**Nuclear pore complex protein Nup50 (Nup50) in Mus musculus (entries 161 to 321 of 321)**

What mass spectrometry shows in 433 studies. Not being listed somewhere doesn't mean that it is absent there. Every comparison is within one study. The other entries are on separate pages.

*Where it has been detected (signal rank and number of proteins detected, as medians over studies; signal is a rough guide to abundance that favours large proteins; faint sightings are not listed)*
- inhibitory forebrain neurons — no. 2100 of 3800 (1 study)
- pancreatic islets — no. 2900 of 7200 (4 studies, 1700 to 3800)
- large intestine — no. 3000 of 7300 (1 study)
- distal colon — no. 2700 of 6000 (1 study)
- retina — no. 2800 of 6100 (3 studies, 2700 to 3700)
- cardiac outflow tract — no. 2800 of 6200 (1 study)
- pericytes — no. 2600 of 5000 (1 study)
- pancreas — no. 3100 of 7400 (2 studies, 2500 to 3700)
- proximal colon — no. 2800 of 5900 (1 study)
- lung neutrophils — no. 2300 of 3800 (1 study)
- blood myeloid cells — no. 2900 of 6000 (1 study)
- forebrain excitatory neurons — no. 2600 of 4700 (1 study)
- cultured microglia — no. 3200 of 7000 (1 study)
- colon — no. 3300 of 7500 (5 studies, 1800 to 3700)
- gonadal adipose tissue — no. 3100 of 6400 (1 study)
- subcutaneous white adipose tissue — no. 3000 of 6100 (3 studies, 1300 to 4400)
- Hoxb8-derived macrophages — no. 2800 of 5100 (2 studies, 2700 to 2800)
- paw skin — no. 3200 of 6900 (2 studies)
- colon (Mus musculus with Citrobacter rodentium) — no. 2700 of 4700 (1 study)
- stomach — no. 3400 of 7700 (3 studies, 3300 to 4500)
- kidney tubules — no. 3000 of 6100 (2 studies, 2400 to 3700)
- activated CD4+ T cells — no. 2700 of 4800 (1 study)
- spinal cord stem cell cultures — no. 2800 of 4900 (1 study)
- Y1 cells — no. 2300 of 3400 (1 study)
- kidney — no. 3300 of 6700 (11 studies, middle half 2600 to 4000)
- liver — no. 3100 of 5900 (42 studies, middle half 2500 to 3400)
- preosteoclasts — no. 3000 of 5600 (1 study)
- hippocampus — no. 3200 of 6000 (4 studies, 2800 to 4300)
- cultured hippocampal neurons — no. 2700 of 4400 (1 study)
- GT1-7 cells — no. 2700 of 4200 (1 study)
- subcutaneous adipose tissue — no. 3900 of 8700 (1 study)
- visceral adipose tissue — no. 4000 of 8700 (1 study)
- liver endothelial cells — no. 2700 of 4100 (1 study)
- gonadal white adipocytes — no. 3700 of 7600 (1 study)
- spinal cord macrophages — no. 3900 of 8400 (1 study)
- morula — no. 2800 of 4300 (2 studies, 2100 to 3500)
- cecum — no. 2800 of 4200 (1 study)
- small intestine — no. 3400 of 6000 (2 studies, 3000 to 3800)
- splenic red pulp macrophages — no. 3500 of 6400 (1 study)
- glomeruli — no. 4400 of 9700 (1 study)
- brown adipose tissue — no. 3500 of 6000 (3 studies, 1900 to 3800)
- epididymal white adipose tissue — no. 3600 of 6200 (3 studies, 2500 to 4700)
- lung — no. 3700 of 6600 (11 studies, middle half 3000 to 4100)
- late 2-cell embryo — no. 3300 of 5200 (2 studies, 3200 to 3500)
- thalamus — no. 4500 of 8800 (1 study)
- peritoneal macrophages — no. 3900 of 6800 (1 study)
- hippocampal neurons — no. 4300 of 8000 (1 study)
- brain — no. 4100 of 7200 (8 studies, middle half 3700 to 4400)
- heart left ventricle — no. 3500 of 5100 (1 study)
- hypothalamus — no. 4100 of 7100 (3 studies, 3700 to 5000)
- diaphragm — no. 3900 of 6100 (1 study)
- dorsal root ganglion — no. 4700 of 8800 (2 studies, 4500 to 4900)
- heart — no. 4000 of 6500 (3 studies, 2500 to 4300)
- cerebellum — no. 4100 of 6300 (2 studies, 3400 to 4800)
- cerebral cortex — no. 4400 of 7000 (3 studies, 4000 to 4800)
- kidney glomerulus — no. 5000 of 8800 (1 study)
- adipose tissue — no. 4500 of 6500 (1 study)
- brain endothelial cells — no. 4900 of 7200 (1 study)
- primary neurons — no. 6200 of 9200 (1 study)
- striatum — no. 6100 of 8800 (1 study)

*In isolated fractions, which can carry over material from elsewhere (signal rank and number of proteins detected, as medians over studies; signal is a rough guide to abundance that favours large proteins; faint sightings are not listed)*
- embryonic stem cells, nucleus — no. 270 of 4900 (2 studies, 170 to 370)
- embryonic stem cells, chromatin — no. 320 of 3500 (5 studies, 180 to 390)
- embryonic stem cells, acid-extracted histones — no. 180 of 1200 (1 study)
- pluripotent stem cells, chromatin — no. 470 of 5600 (1 study)
- early differentiated embryonic stem cells, chromatin — no. 420 of 4200 (1 study)
- C2C12 cells, nucleus — no. 540 of 5800 (1 study)
- embryonic stem cells, nuclear extract — no. 450 of 3800 (1 study)
- epiblast stem cells, chromatin — no. 510 of 4000 (1 study)
- hepatic stellate cells, membranes — no. 530 of 3900 (1 study)
- brain, nucleus — no. 540 of 3100 (1 study)
- small intestinal epithelial cells, membranes — no. 800 of 6400 (1 study)
- embryonic fibroblasts, chromatin gradient fraction 4 — no. 450 of 1900 (1 study)
- liver, nucleus — no. 560 of 2800 (1 study)
- MH-S cells, extracellular vesicles — no. 760 of 4300 (1 study)
- liver, pericentric heterochromatin — no. 580 of 2100 (1 study)
- forebrain excitatory neurons, nucleus — no. 600 of 2100 (1 study)
- pachytene/diplotene/diakinesis spermatocytes, chromatin — no. 610 of 2000 (1 study)
- mesothelial cells, membranes — no. 1300 of 6000 (1 study)
- liver, nuclear extract — no. 1400 of 6500 (1 study)
- kidney, nuclear extract — no. 1500 of 7200 (1 study)
- stem cells, chromatin — no. 1200 of 4300 (1 study)
- small intestinal epithelial cells, cytosol — no. 1300 of 4900 (1 study)
- bone marrow, membranes — no. 1900 of 8500 (1 study)
- bone marrow, cytoplasm — no. 2100 of 7300 (1 study)

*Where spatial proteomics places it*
- nucleus, including nuclear pore complex — cortical neurons
- nuclear pore complex/nuclear — primary neurons

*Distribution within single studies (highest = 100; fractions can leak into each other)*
- thymus 100, spleen 35, lung 16
- blastocyst 100, morula 43, 8-cell embryo 43, 4-cell embryo 39, down to late 1-cell embryo 26
- BV-2 cells 100, microglia 89, cultured microglia 29
- kidney 100, liver 93, brain 55
- bone marrow 100, spleen 97, liver 74, kidney 61, down to heart 20
- paw skin 100, dorsal root ganglion 51, dorsal spinal cord 35
- fractions of neural stem cells: nucleus 100, whole 38, cytosol 21

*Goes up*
- LPS + IL-4 stimulation vs naive — primary B cells from mouse lymph nodes, activated in culture — 1.8-fold (n=3)
- anti-CD40 + IL-4 (40 h) vs naive — B cells purified from lymph nodes of adult C57BL/6 mice — 2.4-fold (n=3)
- anti-IgM (40 h) vs naive — B cells purified from lymph nodes of adult C57BL/6 mice — 2.1-fold (n=3)
- anti-IgM + anti-CD40 (40 h) vs naive — B cells purified from lymph nodes of adult C57BL/6 mice — 2.3-fold (n=3)
- anti-IgM + anti-CD40 + IL-4 (40 h) vs naive — B cells purified from lymph nodes of adult C57BL/6 mice — 2.6-fold (n=3)
- anti-IgM + IL-4 (40 h) vs naive — B cells purified from lymph nodes of adult C57BL/6 mice — 2.5-fold (n=3)
- blastocyst vs full-grown oocyte — blastocysts from C57BL/6J female x PWK/PhJ male mice, cultured in vitro from 8-cell embryos vs full-grown oocytes of C57BL/6J female mice — 41-fold (n=2)
- CYLD-deficient vs wild-type, day 3 of reprogramming — mouse embryonic fibroblasts and early iPSC colonies during reprogramming with Yamanaka factors — 1.6-fold (n=3)
- CYLD-deficient vs wild-type, day 4 of reprogramming — mouse embryonic fibroblasts and early iPSC colonies during reprogramming with Yamanaka factors — 1.5-fold (n=3)
- serum/LIF steady state vs 2iL ground state — mouse E14Tg2a embryonic stem cells — 1.6-fold (n=3)
- epiblast-like stem cells (72 h) vs 2iL ground state — mouse E14Tg2a embryonic stem cells — 1.6-fold (n=3)
- 2iL to serum/LIF for 3 days vs 2iL — mouse E14Tg2a embryonic stem cells — 1.7-fold (n=3)
- wild-type Citrobacter rodentium infection vs uninfected — intestinal epithelial cells isolated from the colon of mice — 1.5-fold (n=2)
- Foxn1 overexpression vs GFP control, both in hypoxia — cultured mouse keratinocytes co-cultured with dermal fibroblasts — 1.6-fold
- liver-specific Lonp1 knockout vs wild type — liver of mice — 1.6-fold (n=3)
- IL-4 and IL-33 vs untreated — cultured primary mouse mast cells — 1.5-fold (n=4)
- osmotic stress (sucrose 450 mosm/L, 24 h) vs control medium, both mock transfected — mouse embryonic fibroblast (MEF) cells — 2.4-fold (n=5)
- osmotic stress (sucrose 450 mosm/L, 24 h) vs control medium, both Bpgm knockdown — mouse embryonic fibroblast (MEF) cells — 2.2-fold (n=5)
- 24 h activation with anti-CD3/CD28 vs resting, young mice — naive CD4+ T cells purified from spleens of mice — 1.7-fold (n=3)
- valinomycin vs vehicle — mouse NIH-3T3 fibroblasts — 1.6-fold (n=3)
- Pkp2 conditional knockout vs control — right ventricle of mice — 1.6-fold (n=5)
- round spermatids vs late diplotene spermatocytes — sorted male germ cells from mouse testis — 1.6-fold (n=3)
- activated (CD11a-positive) vs control (CD11a-negative) CD4+ T cells, in wild-type mice — flow-sorted splenic CD4+ T cells from Plasmodium chabaudi-infected mice at day 6 of infection — 2.4-fold (n=3)
- activated (CD11a-positive) vs control (CD11a-negative) CD4+ T cells, in P2rx7 knockout mice — flow-sorted splenic CD4+ T cells from Plasmodium chabaudi-infected mice at day 6 of infection — 2.4-fold (n=3)

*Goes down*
- 4 weeks vs 1 week of age — brain of C57BL/6J mice — 1.6-fold (n=9)
- DSS colitis day 10 vs healthy — decellularized extracellular matrix of colon from mice — 2.3-fold (n=5)
- 2i + LIF medium vs serum + LIF medium — chromatin purified by SPACE from 46C mouse embryonic stem cells — 1.6-fold (n=2)
- 50 nM rapamycin (40 h) vs DMSO in Elp3 knockout cells — mouse EPP2 pancreatic cancer cells with doxycycline-induced Cas9 — 1.5-fold (n=5)
- day 4 neutrophils vs day 0 progenitors, control cells — neutrophils differentiated from mouse Hoxb8 cells for 4 days vs mouse Hoxb8 cell-derived progenitors, before differentiation — 10-fold (n=3)
- differentiated enterocyte-like state (Wnt inhibition with IWP-2) vs crypt-like state (Wnt stimulation with CHIR99021) — mini-gut organoids grown from mouse Lgr5+ intestinal stem cells in Matrigel — 2-fold (n=3)
- differentiated (Wnt inhibition, IWP-2) vs crypt-like (Wnt stimulation, CHIR99021) — mini-gut organoids grown in Matrigel from mouse Lgr5+ intestinal stem cells — 2-fold (n=3)
- Slc33a1 knockout with empty vector vs Slc33a1 cDNA add-back — Slc33a1 knockout KPK mouse lung cancer cells — 1.3-fold (n=3)
- tirapazamine-resistant subline (kept in 5 µM tirapazamine) vs parental line — mouse MH22a hepatoma cells — 1.4-fold (n=3)
- postnatal day 21 vs day 15 — oocytes isolated from mouse ovaries — quantified only in P15 (n=6)
- 4 weeks vs 1 week of age — spleen of C57BL/6J mice — 1.6-fold (n=10)

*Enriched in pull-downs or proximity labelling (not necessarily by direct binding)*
- anti-MYT1L pull-down vs IgG control, in wild-type mice — immunoprecipitates from brain hemispheres of newborn (P0) mice — 47-fold (n=3)
- MECP2 BioID pull-down vs luciferase BioID control — BioID streptavidin pull-downs from cultured mouse cortical neurons — 2.3-fold (n=3)
- 10 µM sterculic acid vs vehicle, no LPS — streptavidin pull-downs of biotin-tetrazine clicked proteins from mouse DC2.4 dendritic cells — 2.4-fold (n=3)
- 10 µM sterculic acid vs vehicle, both after 100 ng/mL LPS for 24 h — streptavidin pull-downs of biotin-tetrazine clicked proteins from mouse DC2.4 dendritic cells — 2.2-fold (n=3)
- EdU pulse-chase (2 h) vs DMSO control with 2 h chase — streptavidin pull-downs of EdU-labelled DNA-bound proteins from murine polyomavirus-infected C57 mouse embryonic fibroblasts — 17-fold (n=5)
- biotin-labelled p300 proximity pull-down vs no-biotin control — streptavidin pull-downs from mouse embryonic stem cells expressing a p300 proximity-labelling fusion — 7.3-fold (n=6)
- biotin-labelled p300 proximity pull-down vs no-biotin control — streptavidin pull-downs from mouse gastruloids expressing a p300 proximity-labelling fusion — 2.9-fold (n=3)
- anti-PER2 immunoprecipitation vs IgG control, wild-type extract — immunoprecipitates from liver nuclear extracts of mice — 3.1-fold (n=2)
- MCM2-TurboID pull-down vs control — streptavidin pull-downs of biotinylated proteins from S-phase synchronized mouse NIH3T3 cells — 8.5-fold (n=2)
- POLE3-TurboID pull-down vs control — streptavidin pull-downs of biotinylated proteins from S-phase synchronized mouse NIH3T3 cells — 9.2-fold (n=2)
- POLE4-TurboID pull-down vs control — streptavidin pull-downs of biotinylated proteins from S-phase synchronized mouse NIH3T3 cells — 2.9-fold (n=2)

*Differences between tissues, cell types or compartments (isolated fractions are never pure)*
- MoVes vs small EVs — extracellular vesicles from mouse 4T1 breast cancer cells — 3.8-fold higher (n=3)
- kidney vs brain — Mus musculus — 1.8-fold higher (n=2)
- liver vs brain — Mus musculus — 1.7-fold higher (n=2)
- lung vs liver, ZT7 — Mus musculus nuclear extract — 3.7-fold lower (n=3)
- nucleus vs whole cell input — mouse neural stem cells — 2.7-fold higher (n=4)
- nucleus vs cytosol — mouse neural stem cells — 4.6-fold higher (n=4)
- exosomes vs parental cell lysate — Mus musculus T-cell blasts — 5.4-fold lower (n=3)
- thymus vs spleen — Mus musculus — 2.3-fold higher (n=3)

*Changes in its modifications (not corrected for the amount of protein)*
- S234 phosphorylation (Q9JIH2): BCNU and auranofin (2 h) vs untreated, both without insulin — 3T3-L1 adipocytes differentiated in culture from fibroblasts — 2.7-fold higher (n=4)
- S234 phosphorylation (Q9JIH2): BCNU and auranofin (2 h) vs untreated, both stimulated with insulin — 3T3-L1 adipocytes differentiated in culture from fibroblasts — 3.3-fold higher (n=4)
- S234 phosphorylation (Q9JIH2): insulin stimulation vs no insulin, both untreated — 3T3-L1 adipocytes differentiated in culture from fibroblasts — 4.8-fold higher (n=4)
- S234 phosphorylation (Q9JIH2): insulin (100 nM, 10 min) vs no insulin, in control cells — mouse 3T3-L1 adipocytes differentiated in culture — 4.6-fold higher (n=6)
- S234 phosphorylation (Q9JIH2): insulin (100 nM, 10 min) vs no insulin, in dexamethasone-treated cells — mouse 3T3-L1 adipocytes differentiated in culture — 4.9-fold higher (n=4)
- S234 phosphorylation (Q9JIH2): insulin (100 nM, 10 min) vs no insulin, in TNF-treated cells — mouse 3T3-L1 adipocytes differentiated in culture — 2.8-fold higher (n=4)
- S234 phosphorylation (Q9JIH2): insulin (100 nM, 10 min) vs no insulin, in MPQ-treated cells — mouse 3T3-L1 adipocytes differentiated in culture — 6.1-fold higher (n=4); this study has 3 more such comparisons
- S234 phosphorylation (Q9JIH2): JAK2 V617F vs wild-type JAK2, both untreated — mouse Ba/F3 pro-B cells expressing JAK2 — 1.8-fold lower (n=4)
- S234 phosphorylation (Q9JIH2): ruxolitinib and EPO vs EPO alone, wild-type JAK2 — mouse Ba/F3 pro-B cells expressing JAK2 — 2-fold lower (n=4)
- S234 phosphorylation (Q9JIH2): quizartinib (24 h) vs untreated — mouse Ba/F3 cells expressing FLT3-ITD with the insertion in the juxtamembrane domain — 1.9-fold lower (n=4)
- S234 phosphorylation (Q9JIH2): 4OHT induction of cRAF-ErT2 (2 h) vs non-induced, both with DMSO — Erk1-knockout, Erk2-null mouse embryonic stem cells expressing analogue-sensitive Erk2 Q103A and inducible cRAF-ErT2 — 2.2-fold higher (n=3)
- S234 phosphorylation (Q9JIH2): day 3 vs day 1 after plating, wild-type Erk1 — mouse NIH3T3 cell clones stably expressing human Erk1 — 5.8-fold lower (n=3)
- S234 phosphorylation (Q9JIH2): day 3 vs day 1 after plating, Erk1 R84H — mouse NIH3T3 cell clones stably expressing human Erk1 — 3.1-fold lower (n=3)
- S322 phosphorylation (Q9JIH2): day 3 vs day 1 after plating, wild-type Erk1 — mouse NIH3T3 cell clones stably expressing human Erk1 — 2.7-fold lower (n=3)